# OCIA domain-containing protein 1 (Ociad1) in Mus musculus (entries 1 to 205 of 411)

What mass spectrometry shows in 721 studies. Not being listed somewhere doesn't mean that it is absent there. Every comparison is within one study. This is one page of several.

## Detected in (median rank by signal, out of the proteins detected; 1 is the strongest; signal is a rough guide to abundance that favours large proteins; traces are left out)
- liver-recruited macrophages | no. 400 of 4600 (1 study)
- spermatocytes | no. 710 of 7000 (1 study)
- left ventricle | no. 640 of 4700 (6 studies, 500 to 1000)
- kidney tubules | no. 730 of 6100 (2 studies, 710 to 750)
- right ventricle | no. 680 of 4800 (4 studies, 560 to 900)
- right atrium | no. 760 of 5500 (2 studies, 570 to 950)
- left atrium | no. 750 of 5300 (2 studies, 610 to 880)
- heart infarct border zone | no. 570 of 2900 (1 study)
- mixed forebrain culture | no. 620 of 3300 (1 study)
- cultured microglia | no. 1000 of 7000 (1 study)
- hepatoma cells | no. 1100 of 8600 (1 study)
- heart | no. 760 of 3400 (35 studies, middle half 570 to 1000)
- brown adipose tissue | no. 860 of 4300 (11 studies, middle half 820 to 960)
- round spermatids | no. 1000 of 6100 (2 studies, 780 to 1300)
- intestine | no. 1100 of 7600 (3 studies, 780 to 1500)
- osteoclasts | no. 770 of 3400 (1 study)
- cardiomyocytes | no. 540 of 1600 (4 studies, 500 to 910)
- brain endothelial cells | no. 910 of 4300 (5 studies, 670 to 1500)
- primary hepatocytes | no. 990 of 4900 (2 studies, 840 to 1100)
- C2C12 myotubes | no. 860 of 3700 (4 studies, 270 to 1500)
- adipose tissue | no. 1100 of 6500 (1 study)
- J774A.1 cells | no. 1100 of 5900 (1 study)
- heart left ventricle | no. 780 of 2900 (7 studies, 520 to 1800)
- pancreatic epithelial cells | no. 1100 of 5400 (1 study)
- blastocyst | no. 980 of 4400 (3 studies, 860 to 1000)
- primary myoblasts | no. 1100 of 5000 (2 studies)
- microglia | no. 1200 of 6100 (8 studies, middle half 890 to 1600)
- Neuro-2a cells | no. 1100 of 5200 (4 studies, 900 to 1200)
- intestinal epithelial cells | no. 1300 of 7300 (1 study)
- MEF cells | no. 1100 of 5100 (1 study)
- sperm | no. 1000 of 4200 (3 studies, 980 to 1700)
- muscle-tendon junction | no. 900 of 3400 (1 study)
- Y1 cells | no. 900 of 3400 (1 study)
- small cell lung cancer cells | no. 1200 of 5700 (1 study)
- T cells | no. 1200 of 6100 (3 studies, 810 to 3000)
- tenocytes | no. 1300 of 6200 (1 study)
- oocytes and preimplantation embryos | no. 820 of 2600 (1 study)
- gastric epithelial cells | no. 1100 of 4400 (1 study)
- cultured hippocampal neurons | no. 1100 of 4400 (1 study)
- BMA3.1A7 cells | no. 1200 of 5500 (1 study)
- hepatocytes | no. 1000 of 3900 (5 studies, 450 to 1900)
- natural killer cells | no. 1100 of 4600 (2 studies, 830 to 1400)
- Hoxb8-derived macrophages | no. 1200 of 5100 (2 studies, 960 to 1400)
- peritoneal macrophages | no. 1400 of 6800 (1 study)
- bEnd.3 cells | no. 1200 of 5300 (2 studies, 950 to 1500)
- kidney glomerulus | no. 1600 of 8800 (1 study)
- hypothalamus | no. 1300 of 6200 (6 studies, 1000 to 1700)
- muscle stem cells | no. 1300 of 5900 (2 studies, 1200 to 1400)
- epididymal white adipose tissue | no. 1300 of 5500 (4 studies, 1200 to 1700)
- full-grown oocytes | no. 970 of 3200 (2 studies, 910 to 1000)
- hematopoietic progenitor cells | no. 1400 of 6600 (1 study)
- skeletal muscle fibers | no. 700 of 1700 (2 studies, 650 to 760)
- soleus muscle | no. 1100 of 4200 (7 studies, 820 to 1400)
- pancreatic islets | no. 1300 of 5700 (6 studies, 950 to 2100)
- cortex | no. 1300 of 5400 (2 studies, 710 to 1900)
- cardiac outflow tract | no. 1400 of 6200 (1 study)
- morula | no. 1100 of 4300 (2 studies, 870 to 1400)
- NIH-3T3 cells | no. 1200 of 4900 (7 studies, 1100 to 2200)
- colon epithelial cells | no. 1200 of 4700 (5 studies, 1000 to 3500)
- liver | no. 1200 of 4800 (88 studies, middle half 1100 to 1600)
- MII oocytes | no. 1300 of 5200 (3 studies, 1000 to 1300)
- preCFU-E bone marrow progenitors | no. 1200 of 4400 (1 study)
- Purkinje cells | no. 930 of 2600 (1 study)
- calvarial osteoblasts | no. 1300 of 4800 (1 study)
- late 1-cell embryo | no. 1300 of 5200 (2 studies, 1300 to 1400)
- brainstem | no. 1300 of 5000 (2 studies, 880 to 1700)
- colon epithelium (Mus musculus with Citrobacter rodentium) | no. 1500 of 6300 (1 study)
- corpus callosum | no. 1400 of 5100 (2 studies, 920 to 1800)
- tendon | no. 1200 of 3600 (1 study)
- diaphragm | no. 1500 of 6100 (1 study)
- dentate gyrus | no. 1300 of 4700 (1 study)
- dorsal root ganglion | no. 1700 of 7900 (3 studies, 1400 to 2300)
- late 2-cell embryo | no. 1400 of 5200 (2 studies, 1300 to 1500)
- lung tumor | no. 1400 of 5000 (2 studies, 760 to 2000)
- cerebral microvessels | no. 950 of 2300 (1 study)
- C2C12 cells | no. 1500 of 6100 (2 studies, 1100 to 2000)
- hippocampal neurons | no. 1700 of 7300 (2 studies)
- retinal progenitor cells | no. 1400 of 4700 (1 study)
- activated B cells | no. 1700 of 7800 (2 studies, 1600 to 1900)
- cortical neurons | no. 1500 of 5800 (6 studies, 950 to 3300)
- prefrontal cortex | no. 1500 of 5600 (4 studies, 1300 to 1800)
- kidney medullary cells | no. 1300 of 4200 (1 study)
- thoracic aorta | no. 1300 of 4400 (2 studies, 410 to 2300)
- Paneth cells (Mus musculus with Salmonella enterica) | no. 1400 of 4600 (1 study)
- jejunum | no. 1500 of 5400 (3 studies, 1300 to 2000)
- oocytes | no. 1200 of 3600 (4 studies, 1100 to 1900)
- Paneth cells | no. 1400 of 4600 (1 study)
- MIN6 cells | no. 1600 of 5600 (2 studies, 980 to 2100)
- gastrocnemius muscle | no. 1300 of 3800 (4 studies, 780 to 1500)
- cecum | no. 1400 of 4200 (1 study)
- kidney | no. 1500 of 5200 (24 studies, middle half 1200 to 1900)
- spinal cord stem cell cultures | no. 1500 of 4900 (1 study)
- stomach | no. 1900 of 7700 (3 studies, 1800 to 2300)
- glomerulus | no. 1400 of 4200 (5 studies, 890 to 2100)
- BV-2 cells | no. 1700 of 6200 (3 studies, 1200 to 2000)
- tibialis anterior muscle | no. 1100 of 2400 (2 studies, 840 to 1300)
- pericytes | no. 1500 of 5000 (1 study)
- 8-cell embryo | no. 1300 of 3900 (2 studies, 1300 to 1400)
- Pfa1 cells | no. 1400 of 4100 (1 study)
- aorta | no. 1400 of 4400 (3 studies, 1400 to 1600)
- inhibitory forebrain neurons | no. 1300 of 3800 (1 study)
- podocytes | no. 1600 of 5500 (2 studies, 1100 to 2200)
- gonadal white adipocytes | no. 1900 of 7600 (1 study)
- lung fibroblasts | no. 1900 of 7100 (1 study)
- extensor digitorum longus muscle | no. 1300 of 3400 (2 studies, 1100 to 1500)
- reprogrammed hepatocytes | no. 1400 of 3800 (1 study)
- cortical projection neurons | no. 840 of 1400 (1 study)
- spinal cord neural stem cells | no. 1600 of 5400 (1 study)
- cerebral cortex | no. 1600 of 4800 (14 studies, middle half 1200 to 1700)
- ileum | no. 1400 of 3800 (2 studies, 650 to 2100)
- spleen | no. 1800 of 6100 (11 studies, middle half 1600 to 2600)
- CD4+ T cells | no. 1800 of 6600 (8 studies, middle half 1600 to 2300)
- CD8+ T cells | no. 1800 of 6500 (14 studies, middle half 1500 to 1900)
- circle of Willis | no. 1400 of 4000 (1 study)
- paw skin | no. 1900 of 6900 (2 studies, 1400 to 2400)
- intestinal organoids | no. 1500 of 4600 (3 studies, 1400 to 1700)
- skeletal muscle | no. 1400 of 3700 (11 studies, middle half 1200 to 1600)
- small intestine epithelium | no. 1500 of 4200 (2 studies, 1400 to 1600)
- LM3 cells | no. 1800 of 5800 (1 study)
- cortical cultures | no. 1500 of 4200 (1 study)
- peritoneal exudate cells | no. 1600 of 4700 (1 study)
- 4-cell embryo | no. 1400 of 3600 (2 studies)
- hippocampus | no. 1500 of 4400 (39 studies, middle half 1300 to 1900)
- 1-cell embryo | no. 1200 of 2500 (1 study)
- leukemia stem cells | no. 1800 of 6100 (2 studies, 1800 to 1900)
- preMegE bone marrow progenitors | no. 1500 of 4200 (1 study)
- cortical neurons (Mus musculus with West Nile virus) | no. 1700 of 4800 (1 study)
- cancer-associated fibroblasts | no. 1800 of 5500 (1 study)
- ventral tegmental area | no. 1400 of 3200 (1 study)
- embryonic fibroblasts | no. 1700 of 5000 (25 studies, middle half 1300 to 2100)
- spleen B cells | no. 1800 of 5900 (2 studies, 1700 to 2000)
- ovary | no. 2000 of 6900 (2 studies, 1600 to 2400)
- spleen T cells | no. 1400 of 3300 (1 study)
- forebrain | no. 2100 of 7600 (1 study)
- embryo | no. 1800 of 5400 (2 studies, 1700 to 1800)
- striatum | no. 1900 of 6100 (6 studies, 1100 to 3200)
- cerebellum | no. 1500 of 3600 (11 studies, middle half 1300 to 1700)
- 2-cell embryo | no. 1200 of 2200 (1 study)
- thymus | no. 2200 of 7800 (3 studies, 1300 to 2900)
- kidney cortex | no. 1000 of 1700 (2 studies, 920 to 1100)
- mesangial cells | no. 1400 of 3500 (1 study)
- pancreas | no. 2100 of 7000 (3 studies, 1600 to 2100)
- colon (Mus musculus with Citrobacter rodentium) | no. 1700 of 4700 (1 study)
- cortico-hippocampal neurons | no. 1500 of 3800 (1 study)
- proximal colon | no. 1900 of 5900 (1 study)
- liver sinusoidal endothelial cells | no. 2000 of 6500 (1 study)
- splenic red pulp macrophages | no. 2000 of 6400 (1 study)
- bone marrow inflammatory monocytes | no. 2000 of 6700 (1 study)
- mIMCD-3 cells | no. 1800 of 5100 (2 studies, 1100 to 2400)
- bone marrow-derived macrophages | no. 1900 of 5600 (10 studies, middle half 1300 to 2200)
- type II pneumocytes | no. 1000 of 1600 (1 study)
- embryonic cerebral cortex | no. 2000 of 6200 (2 studies, 1800 to 2100)
- spermatogonia | no. 1900 of 5900 (2 studies, 1000 to 2900)
- spinal cord | no. 1400 of 3300 (3 studies, 1200 to 1500)
- subcutaneous white adipose tissue | no. 2000 of 6100 (3 studies, 2000 to 2100)
- testis | no. 1900 of 5500 (8 studies, middle half 1400 to 2200)
- NCU10K cells | no. 1500 of 3600 (1 study)
- forebrain excitatory neurons | no. 1700 of 4700 (1 study)
- gonadal adipose tissue | no. 2000 of 6400 (1 study)
- posterior presomitic mesoderm | no. 2200 of 7400 (1 study)
- small intestine | no. 2000 of 6000 (2 studies, 1800 to 2200)
- immortalized bone marrow-derived macrophages | no. 1700 of 4300 (4 studies, 1500 to 2000)
- muscle satellite cells | no. 1300 of 2700 (1 study)
- lung | no. 2000 of 5700 (18 studies, middle half 1700 to 2800)
- cortical cultures (Mus musculus with Human alphaherpesvirus 1) | no. 1700 of 4100 (1 study)
- retina | no. 1800 of 4500 (10 studies, middle half 1500 to 2200)
- E0771 cells | no. 2000 of 6000 (1 study)
- somites | no. 2300 of 7500 (1 study)
- colon absorptive progenitor cells | no. 1100 of 1600 (1 study)
- alveolar type 2 cells | no. 1600 of 3700 (1 study)
- IMG microglial cells | no. 2300 of 7700 (2 studies)
- brain | no. 1800 of 4400 (41 studies, middle half 1300 to 2100)
- pulmonary artery smooth muscle cells | no. 1200 of 2200 (1 study)
- pancreatic cancer organoids | no. 1900 of 5100 (1 study)
- blood progenitor cells | no. 2400 of 8300 (1 study)
- intestinal crypts | no. 1600 of 3800 (2 studies, 740 to 2500)
- quadriceps muscle | no. 1500 of 3100 (3 studies, 1300 to 1600)
- rectus femoris muscle | no. 1400 of 2700 (1 study)
- 3T3-L1 adipocytes | no. 1500 of 3000 (1 study)
- forearm bone | no. 2200 of 6400 (1 study)
- distal colon | no. 2100 of 6000 (1 study)
- anterior presomitic mesoderm | no. 2400 of 7500 (1 study)
- neural stem cells | no. 1700 of 4000 (3 studies, 1700 to 2400)
- sciatic nerve | no. 2200 of 6700 (4 studies, 1600 to 2400)
- B cells | no. 2100 of 6000 (3 studies, 1600 to 3900)
- colon crypt stem cells | no. 1100 of 1600 (1 study)
- cytotoxic T cells | no. 2200 of 6600 (5 studies, 1900 to 2500)
- GT1-7 cells | no. 1700 of 3700 (1 study)
- colon | no. 1900 of 4800 (7 studies, 1600 to 2900)
- subcutaneous adipose tissue | no. 2600 of 8700 (1 study)
- macrophages | no. 2100 of 5500 (2 studies, 1900 to 2300)
- RAW264.7 cells | no. 2000 of 5100 (4 studies, 1100 to 2500)
- frontal cortex | no. 2100 of 5400 (2 studies, 1300 to 2800)
- mini-oocytes | no. 2200 of 6000 (1 study)
- fibroblasts | no. 2200 of 6400 (2 studies, 1800 to 2700)
- EpH4 cells | no. 1200 of 1800 (1 study)
- cecal submucosal edema | no. 1300 of 2100 (1 study)
- glomeruli | no. 2800 of 9700 (1 study)
- bone marrow | no. 2200 of 6200 (3 studies, 1500 to 4100)
- glomerular endothelial cells | no. 1800 of 4000 (1 study)
- thalamus | no. 2000 of 5200 (2 studies, 1000 to 3100)
- aortic root | no. 1400 of 2400 (1 study)
- mast cells | no. 2300 of 6600 (1 study)
- renal proximal tubule cells | no. 1300 of 2000 (1 study)
- pancreatic cancer cells | no. 2400 of 7100 (1 study)